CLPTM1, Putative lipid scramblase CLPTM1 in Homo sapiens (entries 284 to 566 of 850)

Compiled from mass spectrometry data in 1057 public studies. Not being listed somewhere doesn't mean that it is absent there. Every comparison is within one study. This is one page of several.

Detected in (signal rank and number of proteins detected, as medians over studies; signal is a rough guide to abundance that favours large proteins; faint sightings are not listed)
- Huh7 cells (Homo sapiens with Dengue virus)	rank 1200 of 1800 (1 study)
- KM12L4a cells	rank 2100 of 5600 (1 study)
- LS174T cells	rank 1900 of 4700 (2 studies, 1400 to 2400)
- Expi293F cells	rank 1600 of 3400 (1 study)
- myoblasts (Homo sapiens with Zika virus)	rank 1600 of 3300 (1 study)
- U937 cells	rank 2100 of 5800 (5 studies, 1700 to 2800)
- substantia nigra	rank 2000 of 5000 (2 studies, 880 to 3000)
- iPSC-derived neural cells	rank 2500 of 8300 (1 study)
- kidney organoids	rank 1800 of 4200 (1 study)
- colorectal cancer organoids	rank 2200 of 6300 (2 studies, 1300 to 3100)
- EGI-1 cells	rank 2100 of 5800 (1 study)
- BT-549 cells	rank 2300 of 7000 (3 studies, 1200 to 2400)
- U2OS cells	rank 2000 of 5000 (19 studies, middle half 1400 to 2300)
- Huh7 cells (Homo sapiens with Zika virus)	rank 1200 of 1800 (1 study)
- trophectoderm-like cells	rank 2600 of 8600 (1 study)
- LS180 cells	rank 2900 of 11000 (1 study)
- monocyte-derived mature dendritic cells (Homo sapiens with Human alphaherpesvirus 2)	rank 1700 of 3900 (1 study)
- ABC-1 cells	rank 1600 of 3300 (1 study)
- THP-1 cells	rank 2000 of 5400 (12 studies, middle half 1700 to 2400)
- H226 cells	rank 1600 of 3100 (1 study)
- HepaRG cells	rank 1400 of 2400 (1 study)
- HGEK-16 gingival keratinocytes (Homo sapiens with Aggregatibacter aphrophilus)	rank 1600 of 3300 (1 study)
- bronchial epithelial cells	rank 1900 of 4600 (2 studies, 1800 to 1900)
- iPS cells	rank 2400 of 7100 (2 studies, 2000 to 2800)
- myoblasts	rank 1600 of 3400 (1 study)
- MUTZ-3 cells	rank 1800 of 4200 (1 study)
- MD55A3 cells	rank 2500 of 7700 (1 study)
- PL-21 cells	rank 2100 of 5700 (1 study)
- induced neurons	rank 2200 of 5900 (5 studies, 970 to 2500)
- A375R cells	rank 2100 of 5600 (1 study)
- Patu-T cells	rank 1500 of 2800 (1 study)
- placental villi (Homo sapiens with Zika virus)	rank 1600 of 3200 (1 study)
- aortic endothelial cells	rank 2200 of 6100 (2 studies, 2200 to 2300)
- stem cell-derived islets	rank 2000 of 4700 (1 study)
- frontal cortex	rank 1800 of 4100 (3 studies, 1700 to 4000)
- lung	rank 2200 of 5800 (5 studies, 2100 to 4500)
- perirhinal cortex	rank 2000 of 4900 (1 study)
- ovarian carcinoma	rank 1900 of 4400 (1 study)
- fibroblasts (Homo sapiens with human cytomegalovirus)	rank 2300 of 6600 (1 study)
- HPNE cells	rank 2000 of 4900 (1 study)
- HGEK-16 gingival keratinocytes	rank 1600 of 3100 (1 study)
- SK-OV-3 cells	rank 1900 of 4400 (4 studies, 1600 to 3300)
- SUM159PT cells	rank 2200 of 5600 (5 studies, 1500 to 3700)
- induced hepatocytes	rank 2200 of 5900 (1 study)
- synovial fibroblasts	rank 2200 of 6000 (1 study)
- iPSC-derived cardiac cells	rank 2400 of 6800 (1 study)
- 22Rv1 cells	rank 2100 of 5100 (8 studies, middle half 1700 to 2500)
- H441 cells	rank 2500 of 7600 (3 studies, 1200 to 2900)
- pancreatic duct-like organoids	rank 1900 of 4200 (1 study)
- testis	rank 2200 of 5700 (1 study)
- KG-1 cells	rank 2300 of 6000 (1 study)
- SW1990 cells	rank 2400 of 7000 (1 study)
- cardiac fibroblasts	rank 1800 of 3900 (1 study)
- diffuse intrinsic pontine glioma cells	rank 1500 of 2600 (1 study)
- peripheral blood AML blasts	rank 2200 of 5500 (1 study)
- breast tumor	rank 1900 of 4400 (4 studies, 1600 to 2000)
- aortic smooth muscle cells	rank 2100 of 5300 (1 study)
- ChiPS4 cells	rank 1800 of 3900 (1 study)
- T47D cells	rank 2000 of 4800 (4 studies, 2000 to 2400)
- HMC3 cells	rank 2600 of 8100 (2 studies, 1200 to 4000)
- ARPE-19 cells	rank 2400 of 6600 (2 studies, 2300 to 2500)
- EOL-1 cells	rank 2300 of 5900 (1 study)
- enteroids	rank 2400 of 6300 (1 study)
- cortical organoids	rank 2100 of 4900 (4 studies, 1400 to 2900)
- head and neck squamous cell carcinoma tumor	rank 2800 of 9200 (1 study)
- A375 cells	rank 2300 of 6000 (12 studies, middle half 1900 to 3600)
- T24 cells	rank 2300 of 5700 (3 studies, 1800 to 3100)
- occipital artery	rank 1900 of 4200 (1 study)
- SD-1 cells	rank 2300 of 5700 (1 study)
- entorhinal cortex	rank 2100 of 4800 (1 study)
- craniopharyngioma	rank 1800 of 3600 (1 study)
- DKFZ-BT40 cells	rank 2300 of 5600 (1 study)
- MEL202 R625G-DEG cells	rank 2700 of 7900 (1 study)
- DAOY cells	rank 2300 of 5900 (2 studies, 2200 to 2400)
- esophagus	rank 2300 of 5800 (3 studies, 1100 to 3700)
- skeletal muscle myotubes	rank 1800 of 3400 (2 studies, 1700 to 1800)
- melanoma	rank 2600 of 7300 (3 studies, 1700 to 3400)
- brain	rank 2100 of 5100 (3 studies, 2000 to 3500)
- RD cells (Homo sapiens with Enterovirus A71)	rank 1500 of 2600 (1 study)
- keratinocytes	rank 1900 of 3900 (4 studies, 1500 to 2700)
- Hep3B2.1-7 cells	rank 2500 of 6600 (1 study)
- osteosarcoma cells	rank 2600 of 7100 (1 study)
- pancreatic cancer cell lines	rank 1800 of 3500 (1 study)
- jejunal mucosa	rank 2400 of 6400 (1 study)
- GP2d cells	rank 2400 of 6200 (1 study)
- PLB-985 cells	rank 2400 of 5900 (1 study)
- UMRC-2 cells	rank 1500 of 2400 (1 study)
- iPSC-derived dopaminergic neurons	rank 2900 of 8800 (1 study)
- parietal cortex	rank 1900 of 3700 (1 study)
- CHLA-266 cells	rank 1600 of 2700 (1 study)
- THP-1 macrophages	rank 2200 of 5200 (8 studies, middle half 1900 to 2600)
- coronary artery endothelial cells	rank 2100 of 4800 (1 study)
- SW480 cells	rank 2500 of 6700 (8 studies, middle half 1800 to 3200)
- colon submucosa/wall	rank 1700 of 3000 (1 study)
- cerebral organoids	rank 2400 of 6100 (6 studies, 1400 to 4600)
- NCI-H1568 cells	rank 2600 of 7200 (1 study)
- KGN cells	rank 2000 of 4100 (3 studies, 1900 to 2500)
- Tig120 fibroblasts	rank 1800 of 3500 (1 study)
- HaCaT cells	rank 2900 of 8400 (3 studies, 2200 to 3600)
- OECM-1 cells	rank 2600 of 6700 (1 study)
- myotubes	rank 1600 of 2500 (1 study)
- hCMEC/D3 cells	rank 2300 of 5500 (2 studies, 1400 to 3200)
- exocrine pancreas parenchyma	rank 2400 of 5900 (1 study)
- KM12C cells	rank 2600 of 6800 (1 study)
- RPMI-8226 cells	rank 2500 of 6200 (2 studies, 2400 to 2600)
- Caki-1 cells	rank 1800 of 3400 (1 study)
- kidney	rank 2000 of 4200 (4 studies, 1100 to 2600)
- olfactory bulb	rank 1800 of 3300 (1 study)
- HFFF-TERT fibroblasts (Homo sapiens with Human betaherpesvirus 5)	rank 2600 of 7000 (2 studies, 1900 to 3400)
- VCaP cells	rank 2500 of 6300 (2 studies, 2000 to 3000)
- LM3 cells	rank 2300 of 5300 (1 study)
- prostate cancer cells	rank 2900 of 8400 (2 studies, 1600 to 4200)
- AsPC-1 cells	rank 2600 of 6700 (1 study)
- cerebellum	rank 1900 of 3700 (4 studies, 1500 to 2200)
- PSN1 cells	rank 3000 of 8900 (1 study)
- NCI-H292 cells	rank 2500 of 6000 (1 study)
- intestine	rank 1600 of 2600 (1 study)
- RPE1 cells	rank 2300 of 5100 (2 studies, 2100 to 2400)
- intracellular in epithelial cells (Pseudomonas aeruginosa with Homo sapiens)	rank 2100 of 4200 (1 study)
- limbal epithelial stem cells	rank 2000 of 4100 (1 study)
- BT-474 cells	rank 2800 of 7700 (2 studies, 2300 to 3300)
- OKF6/TERT1 cells	rank 2100 of 4100 (1 study)
- ovarian clear cell carcinoma cells	rank 2500 of 6100 (1 study)
- synovial membrane	rank 2700 of 7000 (1 study)
- renal proximal tubular epithelial cells	rank 2800 of 7500 (1 study)
- Kasumi-1 cells	rank 2300 of 5200 (2 studies, 2000 to 2600)
- HFFF2 cells (Homo sapiens with Human betaherpesvirus 5)	rank 2700 of 6800 (1 study)
- CA1 region of hippocampus	rank 2400 of 5300 (1 study)
- MO3.13 cells	rank 1800 of 3200 (1 study)
- renal proximal tubular epithelial cells (Homo sapiens with BK polyomavirus)	rank 2800 of 7500 (1 study)
- iPSC-derived astrocytes (Homo sapiens with JC polyomavirus)	rank 2800 of 7600 (1 study)
- T cells	rank 2300 of 4800 (4 studies, 2200 to 2400)
- ML-2 cells	rank 2500 of 5800 (1 study)
- tumor	rank 2600 of 6200 (1 study)
- liver metastasis	rank 2800 of 7000 (1 study)
- KMS-34 cells	rank 2200 of 4700 (1 study)
- UPMD2 cells	rank 1900 of 3200 (1 study)
- organotypic epidermis	rank 2700 of 6700 (1 study)
- RT-112 cells	rank 1700 of 2600 (1 study)
- endothelial cells	rank 2200 of 4300 (1 study)
- MOLM-13 cells	rank 2500 of 5800 (3 studies, 1600 to 2900)
- brain organoids (Homo sapiens with Oropouche virus)	rank 2400 of 5200 (1 study)
- heart left ventricle	rank 2700 of 6800 (2 studies, 2600 to 2900)
- thoracic aorta	rank 2700 of 6800 (1 study)
- Jurkat cells	rank 2800 of 7000 (8 studies, middle half 2400 to 2900)
- DLD-1 cells	rank 2200 of 4200 (8 studies, middle half 1900 to 2400)
- NCI-H838 cells	rank 1900 of 3100 (1 study)
- left ventricle	rank 2600 of 6200 (3 studies, 2100 to 2900)
- bone marrow stromal stem cells	rank 2000 of 3700 (1 study)
- Capan-2 cells	rank 2300 of 4900 (1 study)
- Merkel cell carcinoma xenograft tumor (Homo sapiens with Mus musculus)	rank 3500 of 11000 (1 study)
- LM2 cells	rank 2900 of 7400 (1 study)
- Ewing sarcoma cells	rank 2900 of 7300 (1 study)
- HBLAK cells	rank 1700 of 2400 (1 study)
- brown adipocytes	rank 1900 of 3100 (1 study)
- differentiated neural progenitor cells	rank 2600 of 5900 (1 study)
- SUIT-2 cells	rank 1700 of 2500 (1 study)
- foreskin fibroblasts	rank 1900 of 3000 (3 studies, 1300 to 3400)
- UPMM2 cells	rank 1900 of 3000 (1 study)
- mesenchymal stem cells	rank 2400 of 5100 (2 studies, 1400 to 3500)
- iPSC-derived midbrain dopaminergic neurons	rank 2800 of 6800 (2 studies, 2000 to 3600)
- UPMM3 cells	rank 1900 of 3200 (1 study)
- NCI-H1975 cells	rank 1900 of 3000 (1 study)
- CD8+ T cells	rank 1800 of 2900 (1 study)
- coronary artery smooth muscle cells	rank 2100 of 3600 (2 studies, 2000 to 2100)
- CD8+ T cell clones	rank 1800 of 2800 (1 study)
- COR-L24 cells	rank 3200 of 8500 (1 study)
- amniotic fluid cells	rank 1800 of 2700 (1 study)
- HMEC-1 cells	rank 2000 of 3300 (1 study)
- bone marrow plasma cells	rank 2400 of 4900 (2 studies, 1200 to 3700)
- A-498 cells	rank 2500 of 5300 (2 studies, 1800 to 3300)
- MelJuSo cells	rank 2500 of 5000 (2 studies, 1700 to 3200)
- MM.1S cells	rank 2600 of 5400 (7 studies, 2000 to 3300)
- sonicate fluid	rank 1800 of 2700 (1 study)
- iPSC-derived retinal pigment epithelium	rank 3000 of 7600 (1 study)
- NBL-S cells	rank 2200 of 3900 (1 study)
- CHME3 cells	rank 2100 of 3800 (1 study)
- honeycomb cyst airway	rank 2100 of 3500 (1 study)
- lentoid bodies	rank 3300 of 8700 (1 study)
- paraganglioma	rank 2100 of 3500 (1 study)
- H460 cells	rank 2800 of 6500 (1 study)
- placental villi	rank 2000 of 3200 (1 study)
- NALM-6 cells	rank 3200 of 8100 (1 study)
- SH-SY5Y cells	rank 3000 of 7500 (12 studies, middle half 2300 to 3500)
- midbrain organoids	rank 2300 of 4400 (2 studies, 1600 to 3000)
- 92-1 cells	rank 1900 of 2900 (1 study)
- germinal vesicle oocytes	rank 2700 of 6000 (1 study)
- HCT-15 cells	rank 2700 of 5900 (2 studies, 1800 to 3600)
- hippocampus	rank 2400 of 4700 (2 studies, 2300 to 2600)
- 143B cells	rank 2400 of 4500 (1 study)
- small airway	rank 1800 of 2600 (1 study)
- 2102Ep cells	rank 2000 of 3200 (1 study)
- Ewing sarcoma xenograft tumors (Homo sapiens with Mus musculus)	rank 2700 of 5600 (1 study)
- colon mucosa	rank 2400 of 4600 (2 studies, 2100 to 2700)
- temporal lobe	rank 2200 of 3800 (1 study)
- THP-1 macrophages (Homo sapiens with Vaccinia virus)	rank 3100 of 7200 (1 study)
- KM12 cells	rank 2700 of 5500 (2 studies, 2400 to 3000)
- HFF cells infected with parasites (Toxoplasma gondii with Homo sapiens)	rank 2300 of 4000 (1 study)
- metastatic pancreatic ductal adenocarcinoma tumor	rank 3000 of 7000 (1 study)
- HL-60 cells	rank 2700 of 5500 (4 studies, 1800 to 3200)
- endothelial colony forming cells	rank 3300 of 8300 (1 study)
- RKO cells	rank 2800 of 6100 (6 studies, 1200 to 4400)
- MIA PaCa-2 cells	rank 2800 of 6100 (8 studies, middle half 2400 to 3100)
- SK-HEP-1 cells	rank 2200 of 3600 (1 study)
- MCF7-TR cells	rank 2000 of 3100 (1 study)
- IMR-32 cells	rank 2000 of 3200 (1 study)
- Panc 10.05 cells	rank 2700 of 5500 (1 study)
- KURAMOCHI cells	rank 2600 of 5100 (1 study)
- U1 cells (Homo sapiens with Human immunodeficiency virus 1)	rank 2900 of 6400 (1 study)
- mature monocyte-derived dendritic cells	rank 2200 of 3800 (1 study)
- dental pulp stem cells	rank 2400 of 4400 (1 study)
- RPTEC/TERT1 cells	rank 2300 of 4000 (1 study)
- adipose-derived stem cells	rank 2000 of 3100 (1 study)
- peripheral blood leukemia cells	rank 2800 of 5600 (3 studies, 2300 to 3000)
- interventricular septum	rank 2700 of 5400 (1 study)
- hESC-derived organoids	rank 3100 of 7200 (1 study)
- colorectal adenoma	rank 2900 of 6300 (2 studies, 2900 to 3000)
- H4 neuroglioma cells	rank 2200 of 3500 (1 study)
- K562 cells	rank 3100 of 6900 (16 studies, middle half 2900 to 3400)
- OCI-AML5 cells	rank 2900 of 5900 (1 study)
- transplanted colon organoids	rank 2600 of 4700 (1 study)
- anterior lens capsule	rank 2800 of 5500 (1 study)
- Huh7 xenograft tumor (Homo sapiens with Mus musculus)	rank 2500 of 4400 (1 study)
- patient-derived glioblastoma cells	rank 2400 of 4100 (1 study)
- monocytes	rank 2100 of 3000 (1 study)
- urothelial cells (Homo sapiens with BK polyomavirus)	rank 3300 of 7500 (1 study)
- neural stem cells	rank 3500 of 8400 (2 studies, 3200 to 3700)
- urothelial cells	rank 3300 of 7500 (1 study)
- breast	rank 3100 of 6600 (2 studies, 2800 to 3400)
- colon goblet cells	rank 3100 of 6800 (1 study)
- WPMY-1 cells	rank 2100 of 3100 (1 study)
- fibroblasts (Homo sapiens with Human betaherpesvirus 5)	rank 3200 of 6900 (1 study)
- pancreatic islets	rank 2900 of 5800 (2 studies)
- cardiac organoids	rank 2700 of 5000 (2 studies, 1600 to 3900)
- MV4-11 cells	rank 3100 of 6300 (6 studies, 1400 to 3400)
- ovarian tumor	rank 3300 of 7300 (3 studies, 2800 to 3300)
- heart	rank 2500 of 4200 (1 study)
- femoral artery	rank 2300 of 3600 (1 study)
- embryoid bodies	rank 3300 of 7200 (1 study)
- TIG-3 cells	rank 3100 of 6700 (1 study)
- OCI-AML2 cells	rank 3000 of 6100 (1 study)
- EBC-1 cells	rank 3200 of 7100 (1 study)
- tumor-associated macrophages	rank 2600 of 4700 (2 studies, 1500 to 3800)
- iPSC-derived cardioids	rank 2600 of 4600 (1 study)
- brainstem	rank 2500 of 4000 (1 study)
- colon organoids	rank 2900 of 5400 (2 studies, 2100 to 3600)
- bone marrow mesenchymal progenitor cells	rank 2300 of 3500 (1 study)
- LS1034 cells	rank 3500 of 7900 (1 study)
- intestinal epithelial cell monolayers	rank 2900 of 5500 (1 study)
- HUVEC-CS cells	rank 3000 of 5900 (1 study)
- SIG-M5 cells	rank 3000 of 5800 (1 study)
- Flp-In 293 cells	rank 3500 of 7700 (1 study)
- SK-MEL-239 cells	rank 2700 of 4700 (1 study)
- pancreatic neuroendocrine neoplasm	rank 3300 of 7000 (1 study)
- lymphoma cell lines	rank 3800 of 9100 (1 study)
- myocardium	rank 3100 of 6000 (1 study)
- ECRF24 cells	rank 2300 of 3300 (1 study)
- 2-cell embryo	rank 3100 of 6100 (1 study)
- KM12SM cells	rank 3300 of 6700 (1 study)
- iPSC-derived midbrain progenitor cells	rank 3300 of 6700 (1 study)
- PEER cells	rank 2300 of 3400 (1 study)
- prostate cancer organoids	rank 3400 of 7100 (1 study)
- premotor cortex	rank 2400 of 3700 (1 study)
- neural progenitor cells	rank 3400 of 7300 (3 studies, 3000 to 3600)
- MDA-MB-415 cells	rank 2600 of 4000 (1 study)
- RS4;11 cells	rank 3100 of 5800 (1 study)
- HFFF-TERT fibroblasts (Homo sapiens with Vaccinia virus)	rank 3400 of 6900 (2 studies, 3100 to 3700)
- meibomian gland carcinoma cells	rank 2500 of 3800 (1 study)
- OPM-2 cells	rank 3700 of 8100 (1 study)
- CCRF-CEM cells	rank 2500 of 3600 (1 study)
- blood neutrophils	rank 2800 of 4500 (2 studies, 2600 to 3000)
- HFFF-TERT fibroblasts	rank 3400 of 6900 (2 studies, 3100 to 3700)
- aortic valve	rank 2600 of 3800 (1 study)
- HEL92.1.7 cells	rank 3200 of 5800 (1 study)
- intermediate monocytes	rank 2700 of 4100 (1 study)
- OCI-AML3 cells	rank 2700 of 4300 (3 studies, 2300 to 2800)
- temporal cortex	rank 2900 of 4800 (2 studies, 2700 to 3100)
- monocyte-derived mature dendritic cells (Homo sapiens with Human alphaherpesvirus 1)	rank 2600 of 3900 (1 study)
- monocyte-derived mature dendritic cells	rank 2600 of 3900 (1 study)
- iPSC-derived myoblasts	rank 3200 of 5700 (1 study)
- JeKo-1 cells	rank 3100 of 5500 (1 study)
- SKM-1 cells	rank 3300 of 6000 (1 study)
- BeWo b30 cells	rank 2700 of 4000 (1 study)